**Femoral artery proteome of elderly versus young adult female rhesus macaques**

Whole femoral artery tissue from female rhesus macaques of different ages was profiled by label-free data-independent acquisition mass spectrometry. Here animals aged 23 to 27 years are compared with young adults aged 7 to 8.

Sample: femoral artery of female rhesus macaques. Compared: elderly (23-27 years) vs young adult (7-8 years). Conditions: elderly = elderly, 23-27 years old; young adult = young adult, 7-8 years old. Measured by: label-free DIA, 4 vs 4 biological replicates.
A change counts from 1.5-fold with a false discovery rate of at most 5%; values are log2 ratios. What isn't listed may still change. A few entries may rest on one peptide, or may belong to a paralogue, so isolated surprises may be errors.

Of 3673 proteins compared, 3 were higher and none lower in “elderly” than in “young adult”.

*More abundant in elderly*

| gene name | description | log2 fold change | consistent replicates |
| --- | --- | --- | --- |
| CTTNBP2NL | CTTNBP2 N-terminal like | +5.5 | 3/3 |
| APCS | Pentraxin family member | +2.8 | 4/4 |
| CILP | Cartilage intermediate layer protein 1 | +2.2 | 4/4 |

Serum amyloid P component and cartilage intermediate layer protein 1 are higher in the older arteries. The first is a pentraxin that deposits in aged vessel walls; the second is an extracellular matrix protein linked to fibrotic remodelling.